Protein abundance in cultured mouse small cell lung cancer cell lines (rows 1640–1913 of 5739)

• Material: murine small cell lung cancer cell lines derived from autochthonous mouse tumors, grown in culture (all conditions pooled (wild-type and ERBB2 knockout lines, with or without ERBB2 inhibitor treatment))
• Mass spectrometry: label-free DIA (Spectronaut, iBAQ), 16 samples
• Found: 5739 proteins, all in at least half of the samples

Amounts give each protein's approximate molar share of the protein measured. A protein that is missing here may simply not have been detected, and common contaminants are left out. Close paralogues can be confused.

Eno3 (Beta-enolase) [P21550]: 48 ppm; Cul4b (Cullin-4B) [A2A432]: 48 ppm; Map4 (Microtubule-associated protein 4) [P27546]: 48 ppm; Nop14 (Nucleolar protein 14) [Q8R3N1]: 48 ppm; B2m (Beta-2-microglobulin) [P01887]: 48 ppm; Ciao2b (Cytosolic iron-sulfur assembly component 2B) [Q9D187]: 48 ppm; Skic8 (Superkiller complex protein 8) [Q9ERF3]: 48 ppm; Znf622 (Cytoplasmic 60S subunit biogenesis factor ZNF622) [Q91VY9]: 47 ppm; Tns3 (Tensin-3) [Q5SSZ5]: 47 ppm; Epha2 (Ephrin type-A receptor 2) [Q03145]: 47 ppm; Shmt1 (Serine hydroxymethyltransferase, cytosolic) [P50431]: 47 ppm; Dr1 (Protein Dr1) [Q91WV0]: 47 ppm; Ankrd17 (Ankyrin repeat domain-containing protein 17) [Q99NH0]: 47 ppm; Cdk11b (Cyclin-dependent kinase 11B) [P24788]: 47 ppm; Mtx1 (Metaxin-1) [P47802]: 47 ppm; Rfc3 (Replication factor C subunit 3) [Q8R323]: 47 ppm; Lrrc47 (Leucine-rich repeat-containing protein 47) [Q505F5]: 47 ppm; Strn3 (Striatin-3) [Q9ERG2]: 47 ppm; Nup88 (Nuclear pore complex protein Nup88) [Q8CEC0]: 47 ppm; Cryz (Quinone oxidoreductase) [P47199]: 47 ppm; Gfpt1 (Glutamine--fructose-6-phosphate aminotransferase [isomerizing] 1) [P47856]: 47 ppm; Rap1b (Ras-related protein Rap-1b) [Q99JI6]: 47 ppm; Ndufa2 (NADH dehydrogenase [ubiquinone] 1 alpha subcomplex subunit 2) [Q9CQ75]: 47 ppm; Ero1a (ERO1-like protein alpha) [Q8R180]: 47 ppm; Rpa1 (Replication protein A 70 kDa DNA-binding subunit) [Q8VEE4]: 47 ppm; Zfpl1 (Zinc finger protein-like 1) [Q9DB43]: 46 ppm; Ndufa12 (NADH dehydrogenase [ubiquinone] 1 alpha subcomplex subunit 12) [Q7TMF3]: 46 ppm; Nploc4 (Nuclear protein localization protein 4 homolog) [P60670]: 46 ppm; Fcf1 (rRNA-processing protein FCF1 homolog) [Q9CTH6]: 46 ppm; Pmm2 (Phosphomannomutase 2) [Q9Z2M7]: 46 ppm.
Mettl1 (tRNA (guanine-N(7)-)-methyltransferase) [Q9Z120]: 46 ppm; Trmt6 (tRNA (adenine(58)-N(1))-methyltransferase non-catalytic subunit TRM6) [Q8CE96]: 46 ppm; Lman1 (Protein ERGIC-53) [Q9D0F3]: 46 ppm; Rbm47 (RNA-binding protein 47) [Q91WT8]: 46 ppm; Arhgef1 (Rho guanine nucleotide exchange factor 1) [Q61210]: 46 ppm; Fnta (Protein farnesyltransferase/geranylgeranyltransferase type-1 subunit alpha) [Q61239]: 46 ppm; Creb1 (Cyclic AMP-responsive element-binding protein 1) [Q01147]: 46 ppm; Agfg1 (Arf-GAP domain and FG repeat-containing protein 1) [Q8K2K6]: 46 ppm; Seh1l (Nucleoporin SEH1) [Q8R2U0]: 46 ppm; Commd2 (COMM domain-containing protein 2) [Q8BXC6]: 46 ppm; Cpsf3 (Cleavage and polyadenylation specificity factor subunit 3) [Q9QXK7]: 46 ppm; Naa25 (N-alpha-acetyltransferase 25, NatB auxiliary subunit) [Q8BWZ3]: 46 ppm; Smc2 (Structural maintenance of chromosomes protein 2) [Q8CG48]: 46 ppm; Mak16 (Protein MAK16 homolog) [Q8BGS0]: 46 ppm; Fip1l1 (Pre-mRNA 3'-end-processing factor FIP1) [Q9D824]: 46 ppm; Ppig (Peptidyl-prolyl cis-trans isomerase G) [A2AR02]: 46 ppm; Mtrex (Exosome RNA helicase MTR4) [Q9CZU3]: 46 ppm; Ugp2 (UTP--glucose-1-phosphate uridylyltransferase) [Q91ZJ5]: 46 ppm; Nudt4 (Diphosphoinositol polyphosphate phosphohydrolase 2) [Q8R2U6]: 46 ppm; Ist1 (IST1 homolog) [Q9CX00]: 46 ppm; Sdhc (Succinate dehydrogenase cytochrome b560 subunit, mitochondrial) [Q9CZB0]: 46 ppm; Eipr1 (EARP and GARP complex-interacting protein 1) [Q8K0G5]: 46 ppm; Dnajb1 (DnaJ homolog subfamily B member 1) [Q9QYJ3]: 46 ppm; Mov10 (Putative helicase MOV-10) [P23249]: 46 ppm; Ctnnbl1 (Beta-catenin-like protein 1) [Q9CWL8]: 46 ppm; Psmg3 (Proteasome assembly chaperone 3) [Q9CZH3]: 45 ppm; Gusb (Beta-glucuronidase) [P12265]: 45 ppm; Syap1 (Synapse-associated protein 1) [Q9D5V6]: 45 ppm; Dap3 (Small ribosomal subunit protein mS29) [Q9ER88]: 45 ppm; Chtop (Chromatin target of PRMT1 protein) [Q9CY57]: 45 ppm.
Eif2b1 (Translation initiation factor eIF2B subunit alpha) [Q99LC8]: 45 ppm; Srprb (Signal recognition particle receptor subunit beta) [P47758]: 45 ppm; Nnt (NAD(P) transhydrogenase, mitochondrial) [Q61941]: 45 ppm; Lgmn (Legumain) [O89017]: 45 ppm; Plekha2 (Pleckstrin homology domain-containing family A member 2) [Q9ERS5]: 45 ppm; Acin1 (Apoptotic chromatin condensation inducer in the nucleus) [Q9JIX8]: 45 ppm; Nfu1 (NFU1 iron-sulfur cluster scaffold homolog, mitochondrial) [Q9QZ23]: 45 ppm; Lamtor2 (Ragulator complex protein LAMTOR2) [Q9JHS3]: 45 ppm; Ablim1 (Actin-binding LIM protein 1) [Q8K4G5]: 45 ppm; Larp7 (La-related protein 7) [Q05CL8]: 45 ppm; Plekhg3 (Pleckstrin homology domain-containing family G member 3) [Q4VAC9]: 45 ppm; Ktn1 (Kinectin) [Q61595]: 45 ppm; Rpp30 (Ribonuclease P protein subunit p30) [O88796]: 45 ppm; Eml2 (Echinoderm microtubule-associated protein-like 2) [Q7TNG5]: 45 ppm; Hdac2 (Histone deacetylase 2) [P70288]: 45 ppm; Smc4 (Structural maintenance of chromosomes protein 4) [Q8CG47]: 45 ppm; Gfm1 (Elongation factor G, mitochondrial) [Q8K0D5]: 45 ppm; Hsbp1 (Heat shock factor-binding protein 1) [Q9CQZ1]: 45 ppm; Tbcb (Tubulin-folding cofactor B) [Q9D1E6]: 45 ppm; Mrpl46 (Large ribosomal subunit protein mL46) [Q9EQI8]: 44 ppm; Polr1d (DNA-directed RNA polymerases I and III subunit RPAC2) [P97304]: 44 ppm; Acp6 (Lysophosphatidic acid phosphatase type 6) [Q8BP40]: 44 ppm; Msh2 (DNA mismatch repair protein Msh2) [P43247]: 44 ppm; Me2 (NAD-dependent malic enzyme, mitochondrial) [Q99KE1]: 44 ppm; Cisd3 (CDGSH iron-sulfur domain-containing protein 3, mitochondrial) [B1AR13]: 44 ppm; Esyt1 (Extended synaptotagmin-1) [Q3U7R1]: 44 ppm; Fads1 (Acyl-CoA (8-3)-desaturase) [Q920L1]: 44 ppm; Skic2 (Superkiller complex protein 2) [Q6NZR5]: 44 ppm; Fnbp1l (Formin-binding protein 1-like) [Q8K012]: 44 ppm; Ramac (RNA guanine-N7 methyltransferase activating subunit) [Q9CQY2]: 44 ppm.
Ap1g1 (AP-1 complex subunit gamma-1) [P22892]: 44 ppm; Wdr18 (WD repeat-containing protein 18) [Q4VBE8]: 44 ppm; Mrps28 (Small ribosomal subunit protein bS1m) [Q9CY16]: 44 ppm; Rbm12 (RNA-binding protein 12) [Q8R4X3]: 44 ppm; Rps6ka3 (Ribosomal protein S6 kinase alpha-3) [P18654]: 44 ppm; Nudt2 (Bis(5'-nucleosyl)-tetraphosphatase [asymmetrical]) [P56380]: 44 ppm; Metap2 (Methionine aminopeptidase 2) [O08663]: 44 ppm; Myadm (Myeloid-associated differentiation marker) [O35682]: 44 ppm; Sar1a (Small COPII coat GTPase SAR1A) [P36536]: 44 ppm; Abt1 (Activator of basal transcription 1) [Q9QYL7]: 44 ppm; Get4 (Golgi to ER traffic protein 4 homolog) [Q9D1H7]: 44 ppm; Rcn2 (Reticulocalbin-2) [Q8BP92]: 44 ppm; Ndufa10 (NADH dehydrogenase [ubiquinone] 1 alpha subcomplex subunit 10, mitochondrial) [Q99LC3]: 44 ppm; FAM120A (Constitutive coactivator of PPAR-gamma-like protein 1) [Q6A0A9]: 44 ppm; Ppp2r5e (Serine/threonine-protein phosphatase 2A 56 kDa regulatory subunit epsilon isoform) [Q61151]: 43 ppm; Pus1 (Pseudouridylate synthase 1 homolog) [Q9WU56]: 43 ppm; Slc25a1 (Tricarboxylate transport protein, mitochondrial) [Q8JZU2]: 43 ppm; Ndufb9 (NADH dehydrogenase [ubiquinone] 1 beta subcomplex subunit 9) [Q9CQJ8]: 43 ppm; Synj2bp (Synaptojanin-2-binding protein) [Q9D6K5]: 43 ppm; Lsm7 (U6 snRNA-associated Sm-like protein LSm7) [Q9CQQ8]: 43 ppm; S100a13 (Protein S100-A13) [P97352]: 43 ppm; Mrpl27 (Large ribosomal subunit protein bL27m) [Q99N92]: 43 ppm; Ddx42 (ATP-dependent RNA helicase DDX42) [Q810A7]: 43 ppm; Gosr2 (Golgi SNAP receptor complex member 2) [O35166]: 43 ppm; Enoph1 (Enolase-phosphatase E1) [Q8BGB7]: 43 ppm; Szrd1 (SUZ RNA-binding domain-containing) [Q6NXN1]: 43 ppm; Pon2 (Serum paraoxonase/arylesterase 2) [Q62086]: 43 ppm; Pdcd10 (Programmed cell death protein 10) [Q8VE70]: 43 ppm; Naxd (ATP-dependent (S)-NAD(P)H-hydrate dehydratase) [Q9CZ42]: 43 ppm; Ovca2 (Esterase OVCA2) [Q9D7E3]: 43 ppm.
Nub1 (NEDD8 ultimate buster 1) [P54729]: 43 ppm; Arl2 (ADP-ribosylation factor-like protein 2) [Q9D0J4]: 43 ppm; Akr7a2 (Aflatoxin B1 aldehyde reductase member 2) [Q8CG76]: 43 ppm; Nup50 (Nuclear pore complex protein Nup50) [Q9JIH2]: 43 ppm; Plrg1 (Pleiotropic regulator 1) [Q922V4]: 43 ppm; Prkcd (Protein kinase C delta type) [P28867]: 43 ppm; Rnpep (Aminopeptidase B) [Q8VCT3]: 43 ppm; Tsnax (Translin-associated protein X) [Q9QZE7]: 43 ppm; Stam (Signal transducing adapter molecule 1) [P70297]: 43 ppm; Degs1 (Sphingolipid delta(4)-desaturase DES1) [O09005]: 43 ppm; Tmem33 (Transmembrane protein 33) [Q9CR67]: 42 ppm; Nat10 (RNA cytidine acetyltransferase) [Q8K224]: 42 ppm; Poldip2 (Polymerase delta-interacting protein 2) [Q91VA6]: 42 ppm; Ccdc43 (Coiled-coil domain-containing protein 43) [Q9CR29]: 42 ppm; Gtf2f1 (General transcription factor IIF subunit 1) [Q3THK3]: 42 ppm; Pgm1 (Phosphoglucomutase-1) [Q9D0F9]: 42 ppm; Imp4 (U3 small nucleolar ribonucleoprotein protein IMP4) [Q8VHZ7]: 42 ppm; Dync1li2 (Cytoplasmic dynein 1 light intermediate chain 2) [Q6PDL0]: 42 ppm; Snx15 (Sorting nexin-15) [Q91WE1]: 42 ppm; Vmp1 (Vacuole membrane protein 1) [Q99KU0]: 42 ppm; Utp18 (U3 small nucleolar RNA-associated protein 18 homolog) [Q5SSI6]: 42 ppm; Tor1b (Torsin-1B) [Q9ER41]: 42 ppm; Uggt1 (UDP-glucose:glycoprotein glucosyltransferase 1) [Q6P5E4]: 42 ppm; Polr2c (DNA-directed RNA polymerase II subunit RPB3) [P97760]: 42 ppm; Dynlt1 (Dynein light chain Tctex-type 1) [P51807]: 42 ppm; Txndc9 (Thioredoxin domain-containing protein 9) [Q9CQ79]: 42 ppm; Map1lc3b (Microtubule-associated protein 1 light chain 3 beta) [Q9CQV6]: 42 ppm; Usp7 (Ubiquitin carboxyl-terminal hydrolase 7) [Q6A4J8]: 42 ppm; Ppp1r13l (RelA-associated inhibitor) [Q5I1X5]: 42 ppm; Adpgk (ADP-dependent glucokinase) [Q8VDL4]: 42 ppm.
Rrp9 (U3 small nucleolar RNA-interacting protein 2) [Q91WM3]: 42 ppm; Ap1m2 (AP-1 complex subunit mu-2) [Q9WVP1]: 42 ppm, seen in 13 of 16; Rwdd1 (RWD domain-containing protein 1) [Q9CQK7]: 42 ppm; Wdr70 (WD repeat-containing protein 70) [Q3TWF6]: 41 ppm; Pgrmc2 (Membrane-associated progesterone receptor component 2) [Q80UU9]: 41 ppm; Wasl (Actin nucleation-promoting factor WASL) [Q91YD9]: 41 ppm; Polr2g (DNA-directed RNA polymerase II subunit RPB7) [P62488]: 41 ppm; Ube2h (Ubiquitin-conjugating enzyme E2 H) [P62257]: 41 ppm; Dctn3 (Dynactin subunit 3) [Q9Z0Y1]: 41 ppm; Sec23ip (SEC23-interacting protein) [Q6NZC7]: 41 ppm; Psmg4 (Proteasome assembly chaperone 4) [P0C7N9]: 41 ppm; Luc7l (Putative RNA-binding protein Luc7-like 1) [Q9CYI4]: 41 ppm; Fads3 (Fatty acid desaturase 3) [Q9JJE7]: 41 ppm; Tpp1 (Tripeptidyl-peptidase 1) [O89023]: 41 ppm; Tspan8 (Tetraspanin-8) [Q8R3G9]: 41 ppm; Bsg (Basigin) [P18572]: 41 ppm; Ppih (Peptidyl-prolyl cis-trans isomerase H) [Q9D868]: 41 ppm; Znf326 (DBIRD complex subunit ZNF326) [O88291]: 41 ppm; Cast (Calpastatin) [P51125]: 41 ppm; Rap1gds1 (Rap1 GTPase-GDP dissociation stimulator 1) [E9Q912]: 41 ppm; Psmd10 (26S proteasome non-ATPase regulatory subunit 10) [Q9Z2X2]: 41 ppm; Map2k2 (Dual specificity mitogen-activated protein kinase kinase 2) [Q63932]: 41 ppm; Rab25 (Ras-related protein Rab-25) [Q9WTL2]: 41 ppm, seen in 13 of 16; Tbl3 (Transducin beta-like protein 3) [Q8C4J7]: 41 ppm; Akt1 (RAC-alpha serine/threonine-protein kinase) [P31750]: 41 ppm; Gpt2 (Alanine aminotransferase 2) [Q8BGT5]: 41 ppm; Ptges2 (Prostaglandin E synthase 2) [Q8BWM0]: 41 ppm; Ttc1 (Tetratricopeptide repeat protein 1) [Q91Z38]: 41 ppm; Ppp1r11 (E3 ubiquitin-protein ligase PPP1R11) [Q8K1L5]: 41 ppm; Polr1c (DNA-directed RNA polymerases I and III subunit RPAC1) [P52432]: 41 ppm.
Fam177a1 (Protein FAM177A1) [Q8BR63]: 40 ppm, seen in 15 of 16; Pdcd11 (Protein RRP5 homolog) [Q6NS46]: 40 ppm; Pomp (Proteasome maturation protein) [Q9CQT5]: 40 ppm; Tpx2 (Targeting protein for Xklp2) [A2APB8]: 40 ppm; Efhd2 (EF-hand domain-containing protein D2) [Q9D8Y0]: 40 ppm; Mrpl28 (Large ribosomal subunit protein bL28m) [Q9D1B9]: 40 ppm; Rin1 (Ras and Rab interactor 1) [Q921Q7]: 40 ppm; Scp2 (Sterol carrier protein 2) [P32020]: 40 ppm; Max (Protein max) [P28574]: 40 ppm; Dtd2 (D-aminoacyl-tRNA deacylase 2) [Q8BHA3]: 40 ppm; Nsa2 (Ribosome biogenesis protein NSA2 homolog) [Q9CR47]: 40 ppm; Hspbp1 (Hsp70-binding protein 1) [Q99P31]: 40 ppm; Chmp1a (Charged multivesicular body protein 1a) [Q921W0]: 40 ppm; Endod1 (Endonuclease domain-containing 1 protein) [Q8C522]: 40 ppm; Ccs (Copper chaperone for superoxide dismutase) [Q9WU84]: 40 ppm; Lamp1 (Lysosome-associated membrane glycoprotein 1) [P11438]: 40 ppm; Dnajc8 (DnaJ homolog subfamily C member 8) [Q6NZB0]: 40 ppm; Ppp4r2 (Serine/threonine-protein phosphatase 4 regulatory subunit 2) [Q0VGB7]: 40 ppm; Wbp11 (WW domain-binding protein 11) [Q923D5]: 40 ppm; Plscr1 (Phospholipid scramblase 1) [Q9JJ00]: 40 ppm; Uck1 (Uridine-cytidine kinase 1) [P52623]: 39 ppm; Pttg1ip (Pituitary tumor-transforming gene 1 protein-interacting protein) [Q8R143]: 39 ppm; Prpsap2 (Phosphoribosyl pyrophosphate synthase-associated protein 2) [Q8R574]: 39 ppm; Vta1 (Vacuolar protein sorting-associated protein VTA1 homolog) [Q9CR26]: 39 ppm; Zpr1 (Zinc finger protein ZPR1) [Q62384]: 39 ppm; Pgm2 (Phosphopentomutase) [Q7TSV4]: 39 ppm; Gna11 (Guanine nucleotide-binding protein subunit alpha-11) [P21278]: 39 ppm; Mrps21 (Small ribosomal subunit protein bS21m) [P58059]: 39 ppm; Swi5 (DNA repair protein SWI5 homolog) [Q8K3D3]: 39 ppm; Tacstd2 (Tumor-associated calcium signal transducer 2) [Q8BGV3]: 39 ppm, seen in 14 of 16.
Ppp2r2d (Serine/threonine-protein phosphatase 2A 55 kDa regulatory subunit B delta isoform) [Q925E7]: 39 ppm; Rbm22 (Pre-mRNA-splicing factor RBM22) [Q8BHS3]: 39 ppm; Utp4 (U3 small nucleolar RNA-associated protein 4 homolog) [Q8R2N2]: 39 ppm; Sart3 (Spliceosome associated factor 3, U4/U6 recycling protein) [Q9JLI8]: 39 ppm; Nomo1 (BOS complex subunit NOMO1) [Q6GQT9]: 39 ppm; Ampd2 (AMP deaminase 2) [Q9DBT5]: 39 ppm; Bles03 (UPF0696 protein C11orf68 homolog) [Q8VD62]: 39 ppm; Plxnb2 (Plexin-B2) [B2RXS4]: 39 ppm; Nsf (Vesicle-fusing ATPase) [P46460]: 39 ppm; Acbd3 (Golgi resident protein GCP60) [Q8BMP6]: 39 ppm; Dad1 (Dolichyl-diphosphooligosaccharide--protein glycosyltransferase subunit DAD1) [P61804]: 39 ppm; Txn2 (Thioredoxin, mitochondrial) [P97493]: 39 ppm; Rrp12 (RRP12-like protein) [Q6P5B0]: 38 ppm; Slc39a7 (Zinc transporter SLC39A7) [Q31125]: 38 ppm; Mcrip1 (Mapk-regulated corepressor-interacting protein 1) [Q3UGS4]: 38 ppm; Exosc5 (Exosome complex component RRP46) [Q9CRA8]: 38 ppm; Eif4ebp1 (Eukaryotic translation initiation factor 4E-binding protein 1) [Q60876]: 38 ppm; Arfgap2 (ADP-ribosylation factor GTPase-activating protein 2) [Q99K28]: 38 ppm; Polr2a (DNA-directed RNA polymerase II subunit RPB1) [P08775]: 38 ppm; Mrpl22 (Large ribosomal subunit protein uL22m) [Q8BU88]: 38 ppm; Palld (Palladin) [Q9ET54]: 38 ppm; Myo1b (Unconventional myosin-Ib) [P46735]: 38 ppm; H2-D1 (H-2 class I histocompatibility antigen, D-B alpha chain) [P01899]: 38 ppm; Zng1 (Zinc-regulated GTPase metalloprotein activator 1) [Q8VEH6]: 38 ppm; Rwdd4 (RWD domain-containing protein 4) [Q9CPR1]: 38 ppm; Hs1bp3 (HCLS1-binding protein 3) [Q3TC93]: 38 ppm; Sdf2 (Stromal cell-derived factor 2) [Q9DCT5]: 38 ppm; Bax (Apoptosis regulator BAX) [Q07813]: 38 ppm; Mvd (Diphosphomevalonate decarboxylase) [Q99JF5]: 38 ppm; Dbt (Lipoamide acyltransferase component of branched-chain alpha-keto acid dehydrogenase complex, mitochondrial) [P53395]: 38 ppm.
Rock2 (Rho-associated protein kinase 2) [P70336]: 38 ppm; Cavin2 (Caveolae-associated protein 2) [Q63918]: 38 ppm; Pes1 (Pescadillo homolog) [Q9EQ61]: 38 ppm; Sap18 (Histone deacetylase complex subunit SAP18) [O55128]: 38 ppm; Sucla2 (Succinate--CoA ligase [ADP-forming] subunit beta, mitochondrial) [Q9Z2I9]: 37 ppm; Asah1 (Acid ceramidase) [Q9WV54]: 37 ppm; Trappc3 (Trafficking protein particle complex subunit 3) [O55013]: 37 ppm; Lmnb2 (Lamin-B2) [P21619]: 37 ppm; Lamp2 (Lysosome-associated membrane glycoprotein 2) [P17047]: 37 ppm; Exosc8 (Exosome complex component RRP43) [Q9D753]: 37 ppm; Nup54 (Nuclear pore complex protein Nup54) [Q8BTS4]: 37 ppm; Cops3 (COP9 signalosome complex subunit 3) [O88543]: 37 ppm; Tbl1xr1 (F-box-like/WD repeat-containing protein TBL1XR1) [Q8BHJ5]: 37 ppm; Pgp (Glycerol-3-phosphate phosphatase) [Q8CHP8]: 37 ppm; Emg1 (Ribosomal RNA small subunit methyltransferase NEP1) [O35130]: 37 ppm; Gtpbp1 (GTP-binding protein 1) [O08582]: 37 ppm; Smap1 (Stromal membrane-associated protein 1) [Q91VZ6]: 37 ppm; Lamtor5 (Ragulator complex protein LAMTOR5) [Q9D1L9]: 37 ppm; Ccdc12 (Coiled-coil domain-containing protein 12) [Q8R344]: 37 ppm; Mrpl53 (Large ribosomal subunit protein mL53) [Q9D1H8]: 37 ppm; Srrm2 (Serine/arginine repetitive matrix protein 2) [Q8BTI8]: 37 ppm; Nob1 (RNA-binding protein NOB1) [Q8BW10]: 37 ppm; Eif2b4 (Translation initiation factor eIF2B subunit delta) [Q61749]: 37 ppm; Camlg (Guided entry of tail-anchored proteins factor CAMLG) [P49070]: 37 ppm; Pym1 (Partner of Y14 and mago) [Q8CHP5]: 37 ppm; Emc1 (ER membrane protein complex subunit 1) [Q8C7X2]: 37 ppm; Sptlc1 (Serine palmitoyltransferase 1) [O35704]: 37 ppm; Ppm1a (Protein phosphatase 1A) [P49443]: 37 ppm; Ube2g2 (Ubiquitin-conjugating enzyme E2 G2) [P60605]: 37 ppm; Exosc2 (Exosome complex component RRP4) [Q8VBV3]: 37 ppm.
Nosip (Nitric oxide synthase-interacting protein) [Q9D6T0]: 37 ppm; Emc7 (Endoplasmic reticulum membrane protein complex subunit 7) [Q9EP72]: 37 ppm; Lsm12 (Protein LSM12) [Q9D0R8]: 37 ppm; Fam83h (Protein FAM83H) [Q148V8]: 36 ppm.